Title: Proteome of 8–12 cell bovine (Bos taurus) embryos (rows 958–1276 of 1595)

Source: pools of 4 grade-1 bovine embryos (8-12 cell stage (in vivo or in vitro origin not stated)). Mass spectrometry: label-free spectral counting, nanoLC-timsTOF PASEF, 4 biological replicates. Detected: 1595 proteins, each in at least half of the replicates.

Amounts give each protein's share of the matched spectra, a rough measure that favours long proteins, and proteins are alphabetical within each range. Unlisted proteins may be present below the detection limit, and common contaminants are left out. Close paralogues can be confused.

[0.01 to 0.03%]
Ig-like domain-containing protein (A0A3Q1LPG0); RRM domain-containing protein (A0A3Q1MP10); Uncharacterized protein (A0A3Q1N424); ATP-binding cassette sub-family F member 2 (ABCF2); Abl interactor 1 (ABI1); Adiponectin (ADIPOQ); Afadin, adherens junction formation factor (AFDN); A-kinase anchoring protein 12 (AKAP12); Alkaline phosphatase, tissue-nonspecific isozyme (ALPL); Alpha-methylacyl-CoA racemase (AMACR); Anillin actin binding protein (ANLN); Acidic leucine-rich nuclear phosphoprotein 32 family member A (ANP32A/ANP32B); AP-2 complex subunit mu (AP2M1); AP-3 complex subunit beta-1 (AP3B1); AP-3 complex subunit delta-1 (AP3D1); ADP-ribosylation factor 4 (ARF4); Arginase-2, mitochondrial (ARG2).
ADP ribosylation factor like GTPase 10 (ARL10); ADP-ribosylation factor-like 6 interacting protein 1 (ARL6IP1); Actin-related protein 2/3 complex subunit 1B (ARPC1B); Actin-related protein 2/3 complex subunit 5 (ARPC5); ATPase family AAA domain-containing protein 3 (ATAD3); Bifunctional purine biosynthesis protein ATIC (ATIC); ATP synthase peripheral stalk subunit F6, mitochondrial (ATP5PF); V-type proton ATPase subunit E 1 (ATP6V1E1); V-type proton ATPase subunit G 1 (ATP6V1G1); Ataxin 2 like (ATXN2L); Mitochondrial chaperone BCS1 (BCS1L); Biliverdin reductase A (BLVRA); Adenylyl cyclase-associated protein 1 (CAP1); F-actin-capping protein subunit alpha-2 (CAPZA2); G2/mitotic-specific cyclin-B1 (CCNB1); Vacuolar fusion protein CCZ1 homolog (CCZ1); Uncharacterized protein (CD55).
CDCA8 protein (CDCA8); CENP-V/GFA domain-containing protein (CENPV); Ceramide synthase 2 (CERS2); Craniofacial development protein 2 (CFDP2); MICOS complex subunit MIC25 (CHCHD6); Charged multivesicular body protein 2A (CHMP2A); Cap-specific mRNA (nucleoside-2'-O-)-methyltransferase 1 (CMTR1); CCR4-NOT transcription complex subunit 1 (CNOT1); Protein canopy homolog 4 (CNPY4); Component of oligomeric Golgi complex 3 (COG3); COMM domain containing 10 (COMMD10); COP9 signalosome complex subunit 7b (COPS7B); COP9 signalosome complex subunit 8 (COPS8); Coronin (CORO6); Coproporphyrinogen oxidase (CPOX); Crystallin beta-gamma domain containing 1 (CRYBG1); Alpha-S1-casein (CSN1S1).
Cleavage stimulation factor subunit 2 (CSTF2); CYB5B protein (CYB5B); Cytochrome b reductase 1 (CYBRD1); Cytochrome c (CYCS); Dephospho-CoA kinase domain-containing protein (DCAKD); DDHD domain containing 2 (DDHD2); DENN domain containing 10 (DENND10); Dehydrogenase/reductase SDR family member 7B (DHRS7B); DnaJ homolog subfamily C member 10 (DNAJC10); DnaJ homolog subfamily C member 5 (DNAJC5); DnaJ heat shock protein family (Hsp40) member C9 (DNAJC9); Dynamin-1-like protein (DNM1L); Dynamin-2 (DNM2); Dedicator of cytokinesis 11 (DOCK11); Dolichol-phosphate mannosyltransferase subunit 3 (DPM3); dTMP kinase (DTYMK); Dynein light chain Tctex-type 1 (DYNLT1).
Ubiquitin-like domain-containing protein (E1BMX8); Enoyl-CoA hydratase 1 (ECH1); Ecm29 proteasome adaptor and scaffold (ECPAS); Eukaryotic translation elongation factor 1 epsilon 1 (EEF1E1); Eukaryotic translation initiation factor 1 (EIF1); Eukaryotic translation initiation factor 2 subunit 2 (EIF2S2); Eukaryotic translation initiation factor 3 subunit F (EIF3F); Eukaryotic translation initiation factor 3 subunit G (EIF3G); Eukaryotic translation initiation factor 3 subunit L (EIF3L); Eukaryotic translation initiation factor 4E nuclear import factor 1 (EIF4ENIF1); Eukaryotic translation initiation factor 5A-1 (EIF5A); ELAV-like protein (ELAVL1); EMI domain containing 1 (EMID1); Epsin 1 (EPN1); Endoplasmic reticulum-golgi intermediate compartment 1 (ERGIC1); ERGIC and golgi 2 (ERGIC2); Endoplasmic reticulum-Golgi intermediate compartment protein 3 (ERGIC3).
ERO1-like protein alpha (ERO1A); (Bos taurus) 121 kDa protein (F1N076); Tissue factor (F3); Protein FAM162A (FAM162A); FAD synthase (FLAD1); Fibronectin (FN1); Frataxin, mitochondrial (FXN); FXYD domain-containing ion transport regulator 6 (FXYD6); G3BP stress granule assembly factor 2 (G3BP2); Ig mu chain C region (G5E513); GTPase-activating protein and VPS9 domain-containing protein 1 (GAPVD1); Glutamine amidotransferase class 1 domain containing 3 (GATD3A); GRIP and coiled-coil domain containing 2 (GCC2); GCN1 activator of EIF2AK4 (GCN1); Glycine cleavage system H protein, mitochondrial (GCSH); TGF_BETA_2 domain-containing protein (GDF3); Rab GDP dissociation inhibitor alpha (GDI1).
Elongation factor G, mitochondrial (GFM1); Glomulin, FKBP associated protein (GLMN); Glyoxalase domain-containing protein 4 (GLOD4); Glycosyltransferase 8 domain-containing protein 1 (GLT8D1); Glucosamine-6-phosphate deaminase 2 (GNPDA2); Glycerol-3-phosphate acyltransferase 3 (GPAT3); G protein pathway suppressor 1 (GPS1); Glutathione peroxidase 1 (GPX1); Glutathione peroxidase 3 (GPX3); G-rich RNA sequence binding factor 1 (GRSF1); Gelsolin (GSN); Glutathione S-transferase Mu 1 (GSTM1); Guanylate kinase (GUK1); Histone H1.8 (H1-8); Huntingtin interacting protein 1 related (HIP1R); Hexokinase (HK2); Heterogeneous nuclear ribonucleoprotein A1 (HNRNPA1).
Heterogeneous nuclear ribonucleoproteins A2/B1 (HNRNPA2B1); Heterogeneous nuclear ribonucleoprotein F (HNRNPF); Heterogeneous nuclear ribonucleoprotein H2 (HNRNPH2); Heterogeneous nuclear ribonucleoprotein M (HNRNPM); Heterogeneous nuclear ribonucleoprotein U (HNRNPU); Heterogeneous nuclear ribonucleoprotein C (C1/C2) (HNRPC); Protein Hook homolog 3 (HOOK3); Inosine-5'-monophosphate dehydrogenase 2 (IMPDH2); Importin 7 (IPO7); IST1 homolog (IST1); Integrin beta-5 (ITGB5); Isovaleryl-CoA dehydrogenase, mitochondrial (IVD); Protein jagunal homolog 1 (JAGN1); Kinesin family member 13B (KIF13B); Ragulator complex protein LAMTOR3 (LAMTOR3); Glutathione S-transferase LANCL1 (LANCL1); Lamin B1 (LMNB1).
LIM domain 7 (LMO7); Parvalbumin (LOC112444303); Uterine milk protein (LOC286871); ATP binding cassette subfamily C member 4 (LOC515333); Leucine-rich repeat flightless-interacting protein 2 (LRRFIP2); U6 snRNA-associated Sm-like protein LSm1 (LSM1); Microtubule actin crosslinking factor 1 (MACF1); Mesencephalic astrocyte-derived neurotrophic factor (MANF); Microtubule-associated protein RP/EB family member 2 (MAPRE2); DNA replication licensing factor MCM2 (MCM2); DNA helicase (MCM4); DNA replication licensing factor MCM6 (MCM6); DNA replication licensing factor MCM7 (MCM7); Uncharacterized protein (MGC152281); MLYCD protein (MLYCD); MAGUK p55 subfamily member 5 (MPP5); MAGUK p55 subfamily member 7 (MPP7).
Cytochrome c oxidase subunit 2 (MT-CO2); Mitochondrial carrier homolog 2 (MTCH2); Mitochondrial fission regulator 1-like (MTFR1L); Phosphatidylinositol-3-phosphate phosphatase (MTMR3); c-Myc-binding protein (MYCBP); Myosin IE (MYO1E); Nascent polypeptide-associated complex subunit alpha (NACA); Asparagine--tRNA ligase, cytoplasmic (NARS); NBAS subunit of NRZ tethering complex (NBAS); Nicastrin (NCSTN); NADH dehydrogenase [ubiquinone] 1 alpha subcomplex subunit 13 (NDUFA13); NADH dehydrogenase [ubiquinone] 1 alpha subcomplex subunit 2 (NDUFA2); Cytochrome c oxidase subunit NDUFA4 (NDUFA4); NADH dehydrogenase [ubiquinone] 1 alpha subcomplex subunit 8 (NDUFA8); NADH dehydrogenase [ubiquinone] 1 alpha subcomplex assembly factor 3 (NDUFAF3); Protein arginine methyltransferase NDUFAF7, mitochondrial (NDUFAF7); NADH dehydrogenase [ubiquinone] 1 beta subcomplex subunit 4 (NDUFB4).
NADH dehydrogenase [ubiquinone] 1 beta subcomplex subunit 9 (NDUFB9); NADH dehydrogenase [ubiquinone] iron-sulfur protein 2, mitochondrial (NDUFS2); NADH dehydrogenase [ubiquinone] iron-sulfur protein 8, mitochondrial (NDUFS8); Cysteine desulfurase, mitochondrial (NFS1); NIF3-like protein 1 (NIF3L1); Aminopeptidase-like 1 (NPEPL1); Nuclear receptor binding protein 1 (NRBP1); Cancer-related nucleoside-triphosphatase homolog (NTPCR); Nuclear FMR1 interacting protein 2 (NUFIP2); Nucleoporin 155 (NUP155); Nucleoporin 214 (NUP214); Nucleoporin 54kDa (NUP54); Ornithine aminotransferase, mitochondrial (OAT); Oxysterol-binding protein (OSBP); Oxysterol-binding protein (OSBPL10); Oxysterol-binding protein (OSBPL8); Ubiquitinyl hydrolase 1 (OTUD6B).
Ovochymase 1 (OVCH1); Succinyl-CoA:3-ketoacid-coenzyme A transferase (OXCT1); Non-specific serine/threonine protein kinase (OXSR1); Poly(A) binding protein cytoplasmic 1 like (PABPC1L); Presenilin-associated rhomboid-like protein, mitochondrial (PARL); Poly [ADP-ribose] polymerase (PARP16); Pterin-4-alpha-carbinolamine dehydratase (PCBD1); Propionyl-CoA carboxylase beta chain, mitochondrial (PCCB); PDGFA associated protein 1 (PDAP1); ATP-dependent 6-phosphofructokinase, liver type (PFKL); Membrane-associated progesterone receptor component 1 (PGRMC1); Phosphatidylserine decarboxylase proenzyme, mitochondrial (PISD); Mitochondrial-processing peptidase subunit beta (PMPCB); DNA-directed DNA/RNA polymerase mu (POLM); Serum paraoxonase/arylesterase 2 (PON2); Periostin (POSTN); Inorganic diphosphatase (PPA2).
Serine/threonine-protein phosphatase PP1-beta catalytic subunit (PPP1CB); Protein regulator of cytokinesis 1 (PRC1); Prolargin (PRELP); cAMP-dependent protein kinase type II-alpha regulatory subunit (PRKAR2A); Proteasome subunit beta type-3 (PSMB3); Proteasome subunit beta type-5 (PSMB5); 26S proteasome regulatory subunit RPN11 (PSMD14); 26S proteasome non-ATPase regulatory subunit 7 (PSMD7); Prostaglandin E synthase 3 (PTGES3); Prostaglandin reductase 2 (PTGR2); Prothymosin alpha (PTMA); Dihydropteridine reductase (QDPR); RAB24, member RAS oncogene family (RAB24); RAB3A interacting protein (RAB3IP); Ras-related protein Rab-4 (RAB4B); Ras-related C3 botulinum toxin substrate 1 (RAC1); mRNA export factor (RAE1).
Retinoic acid receptor responder (Tazarotene induced) 1 (RARRES1); Ras GTPase-activating protein 1 (RASA1); RNA-binding motif protein, X chromosome (RBMX); (Bos taurus) similar to endopin 2B (REFSEQ:XP_001252647); Mitochondrial Rho GTPase 2 (RHOT2); Required for meiotic nuclear division 1 homolog (RMND1); E3 ubiquitin-protein ligase BRE1A (RNF20); E3 ubiquitin protein ligase (RNF40); RNA polymerase II associated protein 3 (RPAP3); Large ribosomal subunit protein uL13 (RPL13A); Large ribosomal subunit protein eL15 (RPL15); Uncharacterized protein (RPL22); Large ribosomal subunit protein uL15 (RPL27A); Large ribosomal subunit protein eL28 (RPL28); Large ribosomal subunit protein eL36 (RPL36); Large ribosomal subunit protein eL43 (RPL37A); Large ribosomal subunit protein uL18 (RPL5).
Large ribosomal subunit protein uL2 (RPL8); Large ribosomal subunit protein P1 (RPLP1); Small ribosomal subunit protein eS10 (RPS10); Small ribosomal subunit protein uS17 (RPS11); Small ribosomal subunit protein eS12 (RPS12); Small ribosomal subunit protein uS15 (RPS13); Small ribosomal subunit protein uS9 (RPS16); Small ribosomal subunit protein uS12 (RPS23); Small ribosomal subunit protein eS24 (RPS24); Small ribosomal subunit protein eS4 (RPS4); Small ribosomal subunit protein eS6 (RPS6); Small ribosomal subunit protein uS4 (RPS9); RAS related 2 (RRAS2); RNA 3'-terminal phosphate cyclase (RTCA); Protein S100-B (S100B); Saccharopine dehydrogenase-like oxidoreductase (SCCPDH); Syndecan binding protein (SDCBP).
Stromal cell-derived factor 2-like protein 1 (SDF2L1); SEC24 homolog C, COPII coat complex component (SEC24C); SEL1L adaptor subunit of ERAD E3 ubiquitin ligase (SEL1L); Serpin A3-4 (SERPINA3-4/SERPINA3-3); Plasma serine protease inhibitor (SERPINA5); Serpin B6 (SERPINB6); SET nuclear oncogene (SET); Splicing factor proline and glutamine rich (SFPQ); Sideroflexin-1 (SFXN1); Sphingosine-1-phosphate lyase 1 (SGPL1); Endophilin-B1 (SH3GLB1); Shootin-1 (SHTN1); NAD-dependent protein deacylase sirtuin-5, mitochondrial (SIRT5); Superkiller complex protein 8 (SKIC8); SKI2 subunit of superkiller complex (SKIV2L); Mitochondrial 2-oxoglutarate/malate carrier protein (SLC25A11); Solute carrier family 25 member 3 (SLC25A3).
ADP/ATP translocase 1 (SLC25A4); Long-chain fatty acid transport protein 1 (SLC27A1); Sorting nexin-1 (SNX1/SNX2); Sorting nexin-27 (SNX27); Sperm associated antigen 9 (SPAG9); Signal recognition particle subunit SRP54 (SRP54); Signal recognition particle subunit SRP68 (SRP68); Serine/arginine-rich splicing factor 7 (SRSF7); SFRS9 protein (SRSF9); Lupus La protein homolog (SSB); Translocon-associated protein subunit alpha (SSR1); Signal transducer and activator of transcription (STAT1); Signal transducer and activator of transcription (STAT3); Staufen double-stranded RNA binding protein 1 (STAU1); Stathmin (STMN1); Serine-threonine kinase receptor-associated protein (STRAP); Syntaxin-7 (STX7).
SUN domain-containing protein (SUN1); Transaldolase (TALDO1); Threonine--tRNA ligase 1, cytoplasmic (TARS1); TBC1 domain family member 15 (TBC1D15); Very-long-chain enoyl-CoA reductase (TECR); Thrombospondin-1 (THBS1); Protein THEM6 (THEM6); Fructose-2,6-bisphosphatase TIGAR (TIGAR); Mitochondrial import inner membrane translocase subunit TIM50 (TIMM50); Transmembrane and coiled-coil domain family 3 (TMCC3); Transmembrane protein 63B (TMEM63B); TMX3 protein (TMX3); Translationally-controlled tumor protein (TPT1); Trafficking protein particle complex subunit 11 (TRAPPC11); Tripartite motif containing 33 (TRIM33); Tetratricopeptide repeat domain 19 (TTC19); Gamma-tubulin complex component (TUBGCP2).
Thioredoxin (TXN); Thioredoxin domain-containing protein 9 (TXNDC9); Ubiquitin like modifier activating enzyme 6 (UBA6); Ubiquitin-conjugating enzyme E2 N (UBE2N); Vitamin K epoxide reductase complex subunit 1 (VKORC1); Vacuolar protein-sorting-associated protein 25 (VPS25); Vacuolar protein sorting-associated protein 26A (VPS26A); Vacuolar protein sorting-associated protein 29 (VPS29); Serine/threonine-protein kinase VRK1 (VRK1); Vesicle transport through interaction with t-SNAREs homolog 1B (VTI1B); WASH complex subunit 3 (WASHC3); WD repeat domain 47 (WDR47); Zinc finger CCCH domain-containing protein 15 (ZC3H15).